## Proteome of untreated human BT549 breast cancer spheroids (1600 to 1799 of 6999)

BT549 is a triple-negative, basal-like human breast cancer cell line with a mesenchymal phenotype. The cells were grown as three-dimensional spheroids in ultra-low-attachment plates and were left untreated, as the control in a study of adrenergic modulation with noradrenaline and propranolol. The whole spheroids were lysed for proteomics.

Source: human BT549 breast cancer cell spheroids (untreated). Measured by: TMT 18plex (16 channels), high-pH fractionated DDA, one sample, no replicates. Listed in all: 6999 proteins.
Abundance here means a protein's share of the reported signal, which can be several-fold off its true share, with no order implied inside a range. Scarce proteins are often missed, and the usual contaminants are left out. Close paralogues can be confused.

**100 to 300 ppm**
- ABCF2 – ATP-binding cassette sub-family F member 2
- ACOX1 – Peroxisomal acyl-coenzyme A oxidase 1
- ADAM10 – Disintegrin and metalloproteinase domain-containing protein 10
- ADRM1 – Proteasomal ubiquitin receptor ADRM1
- ADSS2 – Adenylosuccinate synthetase isozyme 2
- AGL – Glycogen debranching enzyme
- AGO2 – Protein argonaute-2
- AIMP2 – Aminoacyl tRNA synthase complex-interacting multifunctional protein 2
- ALDH4A1 – Delta-1-pyrroline-5-carboxylate dehydrogenase, mitochondrial
- ANKHD1 – Ankyrin repeat and KH domain-containing protein 1
- ARFGAP3 – ADP-ribosylation factor GTPase-activating protein 3
- ARL2 – ADP-ribosylation factor-like protein 2
- ATRX – Transcriptional regulator ATRX
- BAG2 – BAG family molecular chaperone regulator 2
- BAG3 – BAG family molecular chaperone regulator 3
- BCAR1 – Breast cancer anti-estrogen resistance protein 1
- BMS1 – Ribosome biogenesis protein BMS1 homolog
- BPNT1 – 3'(2'),5'-bisphosphate nucleotidase 1
- CAB39 – Calcium-binding protein 39
- CARMIL1 – F-actin-uncapping protein LRRC16A
- CARS1 – Cysteine--tRNA ligase, cytoplasmic
- CC2D1A – Coiled-coil and C2 domain-containing protein 1A
- CCDC124 – Coiled-coil domain-containing protein 124
- CCDC47 – PAT complex subunit CCDC47
- CCDC50 – Coiled-coil domain-containing protein 50
- CCDC86 – Coiled-coil domain-containing protein 86
- CCDC9 – Coiled-coil domain-containing protein 9
- CCDC93 – Coiled-coil domain-containing protein 93
- CDIPT – CDP-diacylglycerol--inositol 3-phosphatidyltransferase
- CEBPZ – CCAAT/enhancer-binding protein zeta
- CELF1 – CUGBP Elav-like family member 1
- CERT1 – Ceramide transfer protein
- CFDP1 – Craniofacial development protein 1
- CHCHD3 – MICOS complex subunit MIC19
- CHD2 – Chromodomain-helicase-DNA-binding protein 2
- CHI3L1 – Chitinase-3-like protein 1
- CLPX – ATP-dependent clpX-like chaperone, mitochondrial
- COPG2 – Coatomer subunit gamma-2
- CPNE1 – Copine-1
- CPNE3 – Copine-3
- CPSF2 – Cleavage and polyadenylation specificity factor subunit 2
- CRKL – Crk-like protein
- DDX41 – Probable ATP-dependent RNA helicase DDX41
- DDX50 – ATP-dependent RNA helicase DDX50
- DFFA – DNA fragmentation factor subunit alpha
- DHCR24 – Delta(24)-sterol reductase
- DNAJC9 – DnaJ homolog subfamily C member 9
- DPYD – Dihydropyrimidine dehydrogenase [NADP(+)]
- ECI2 – Enoyl-CoA delta isomerase 2
- EFL1 – Elongation factor-like GTPase 1
- EIF2AK2 – Interferon-induced, double-stranded RNA-activated protein kinase
- ELP1 – Elongator complex protein 1
- EPS15 – Epidermal growth factor receptor substrate 15
- ERGIC1 – Endoplasmic reticulum-Golgi intermediate compartment protein 1
- ERO1A – ERO1-like protein alpha
- EXOC7 – Exocyst complex component 7
- FAF2 – FAS-associated factor 2
- FAM91A1 – Protein FAM91A1
- FDPS – Farnesyl pyrophosphate synthase
- FGF2 – Fibroblast growth factor 2
- FHL2 – Four and a half LIM domains protein 2
- FN3KRP – Ketosamine-3-kinase
- FTSJ3 – pre-rRNA 2'-O-ribose RNA methyltransferase FTSJ3
- FYCO1 – FYVE and coiled-coil domain-containing protein 1
- GCLM – Glutamate--cysteine ligase regulatory subunit
- GLUL – Glutamine synthetase
- GNL3 – Guanine nucleotide-binding protein-like 3
- GOLIM4 – Golgi integral membrane protein 4
- GOLPH3 – Golgi phosphoprotein 3
- GPX4 – Phospholipid hydroperoxide glutathione peroxidase GPX4
- HARS2 – Histidine--tRNA ligase, mitochondrial
- HDAC1 – Histone deacetylase 1
- HECTD1 – E3 ubiquitin-protein ligase HECTD1
- HMOX1 – Heme oxygenase 1
- HOMER3 – Homer protein homolog 3
- HOOK3 – Protein Hook homolog 3
- HSPA2 – Heat shock-related 70 kDa protein 2
- HTATIP2 – Protein HTATIP2
- IFIT5 – Interferon-induced protein with tetratricopeptide repeats 5
- IKBKB – Inhibitor of nuclear factor kappa-B kinase subunit beta
- INTS1 – Integrator complex subunit 1
- IST1 – IST1 homolog
- IVD – Isovaleryl-CoA dehydrogenase, mitochondrial
- KCTD12 – BTB/POZ domain-containing protein KCTD12
- KDM1A – Lysine-specific histone demethylase 1A
- KPNA2 – Importin subunit alpha-1
- LARP4B – La-related protein 4B
- LMF2 – Lipase maturation factor 2
- LSM14A – Protein LSM14 homolog A
- MAP2K1 – Dual specificity mitogen-activated protein kinase kinase 1
- MAPKAPK2 – MAP kinase-activated protein kinase 2
- MMUT – Methylmalonyl-CoA mutase, mitochondrial
- MON2 – Protein MON2 homolog
- MRC2 – C-type mannose receptor 2
- MRPL3 – Large ribosomal subunit protein uL3m
- MRPL37 – Large ribosomal subunit protein mL37
- MSRA – Mitochondrial peptide methionine sulfoxide reductase
- MTR – Methionine synthase
- MYO10 – Unconventional myosin-X
- NAA25 – N-alpha-acetyltransferase 25, NatB auxiliary subunit
- NAA50 – N-alpha-acetyltransferase 50
- NAE1 – NEDD8-activating enzyme E1 regulatory subunit
- NCK1 – SH2/SH3 adapter protein NCK1
- NDUFA8 – NADH dehydrogenase [ubiquinone] 1 alpha subcomplex subunit 8
- NDUFV2 – NADH dehydrogenase [ubiquinone] flavoprotein 2, mitochondrial
- NEMF – Ribosome quality control complex subunit NEMF
- NIT2 – Omega-amidase NIT2
- NMD3 – 60S ribosomal export protein NMD3
- NMI – N-myc-interactor
- NPC2 – NPC intracellular cholesterol transporter 2
- NT5C2 – Cytosolic purine 5'-nucleotidase
- NUP88 – Nuclear pore complex protein Nup88
- OGT – UDP-N-acetylglucosamine--peptide N-acetylglucosaminyltransferase 110 kDa subunit
- OSBPL8 – Oxysterol-binding protein-related protein 8
- OSBPL9 – Oxysterol-binding protein-related protein 9
- OXCT1 – Succinyl-CoA:3-ketoacid coenzyme A transferase 1, mitochondrial
- PHPT1 – 14 kDa phosphohistidine phosphatase
- PIGK – GPI-anchor transamidase
- PIGT – GPI-anchor transamidase component PIGT
- PIK3R1 – Phosphatidylinositol 3-kinase regulatory subunit alpha
- PLIN2 – Perilipin-2
- PLRG1 – Pleiotropic regulator 1
- PPIG – Peptidyl-prolyl cis-trans isomerase G
- PPP4R3A – Serine/threonine-protein phosphatase 4 regulatory subunit 3A
- PPP6C – Serine/threonine-protein phosphatase 6 catalytic subunit
- PRDX3 – Thioredoxin-dependent peroxide reductase, mitochondrial
- PRPS2 – Ribose-phosphate pyrophosphokinase 2
- PRRC2A – Protein PRRC2A
- PSMB5 – Proteasome subunit beta type-5
- PTGES2 – Prostaglandin E synthase 2
- PTPN12 – Tyrosine-protein phosphatase non-receptor type 12
- PTPRK – Receptor-type tyrosine-protein phosphatase kappa
- RAB1B – Ras-related protein Rab-1B
- RAB21 – Ras-related protein Rab-21
- RAB35 – Ras-related protein Rab-35
- RAB5C – Ras-related protein Rab-5C
- RACGAP1 – Rac GTPase-activating protein 1
- RAI14 – Ankycorbin
- RELA – Transcription factor p65
- RFC2 – Replication factor C subunit 2
- RMDN1 – Regulator of microtubule dynamics protein 1
- RPS12 – Small ribosomal subunit protein eS12
- RPS14 – Small ribosomal subunit protein uS11
- RRP1 – Ribosomal RNA processing protein 1 homolog A
- RSF1 – Remodeling and spacing factor 1
- RTRAF – RNA transcription, translation and transport factor protein
- SCAMP3 – Secretory carrier-associated membrane protein 3
- SEC22B – Vesicle-trafficking protein SEC22b
- SEC24C – Protein transport protein Sec24C
- SEC61B – Protein transport protein Sec61 subunit beta
- SERPINB6 – Serpin B6
- SF3B6 – Splicing factor 3B subunit 6
- SLC12A9 – Solute carrier family 12 member 9
- SLC25A20 – Mitochondrial carnitine/acylcarnitine carrier protein
- SLC27A4 – Long-chain fatty acid transport protein 4
- SMARCB1 – SWI/SNF-related matrix-associated actin-dependent regulator of chromatin subfamily B member 1
- SMARCD2 – SWI/SNF-related matrix-associated actin-dependent regulator of chromatin subfamily D member 2
- SMU1 – WD40 repeat-containing protein SMU1
- SNRPA1 – U2 small nuclear ribonucleoprotein A'
- SNX12 – Sorting nexin-12
- SQSTM1 – Sequestosome-1
- SRP9 – Signal recognition particle 9 kDa protein
- STXBP3 – Syntaxin-binding protein 3
- SUN1 – SUN domain-containing protein 1
- SYAP1 – Synapse-associated protein 1
- TAOK1 – Serine/threonine-protein kinase TAO1
- TCEAL4 – Transcription elongation factor A protein-like 4
- THOC5 – THO complex subunit 5
- TM9SF3 – Transmembrane 9 superfamily member 3
- TMED4 – Transmembrane emp24 domain-containing protein 4
- TPD52L2 – Tumor protein D54
- TPM1 – Tropomyosin alpha-1 chain
- TPM2 – Tropomyosin beta chain
- TSFM – Elongation factor Ts, mitochondrial
- TSNAX – Translin-associated protein X
- U2AF1 – Splicing factor U2AF 35 kDa subunit
- U2SURP – U2 snRNP-associated SURP motif-containing protein
- UACA – Uveal autoantigen with coiled-coil domains and ankyrin repeats
- UBE2D1 – Ubiquitin-conjugating enzyme E2 D1
- UBE2E1 – Ubiquitin-conjugating enzyme E2 E1
- UBE2H – Ubiquitin-conjugating enzyme E2 H
- UBE2I – SUMO-conjugating enzyme UBC9
- UBE4A – Ubiquitin conjugation factor E4 A
- UBR5 – E3 ubiquitin-protein ligase UBR5
- USP10 – Ubiquitin carboxyl-terminal hydrolase 10
- VPS25 – Vacuolar protein-sorting-associated protein 25
- VPS53 – Vacuolar protein sorting-associated protein 53 homolog
- WBP11 – WW domain-binding protein 11
- WDR44 – WD repeat-containing protein 44
- WDR82 – WD repeat-containing protein 82
- WLS – Protein wntless homolog
- XPOT – Exportin-T
- ZC3H13 – Zinc finger CCCH domain-containing protein 13
- ZC3H15 – Zinc finger CCCH domain-containing protein 15
- ZMAT2 – Zinc finger matrin-type protein 2
- ZMYND8 – MYND-type zinc finger-containing chromatin reader ZMYND8
- ZNF326 – DBIRD complex subunit ZNF326
- ZNF622 – Cytoplasmic 60S subunit biogenesis factor ZNF622
- ZNF638 – Zinc finger protein 638
- ZW10 – Centromere/kinetochore protein zw10 homolog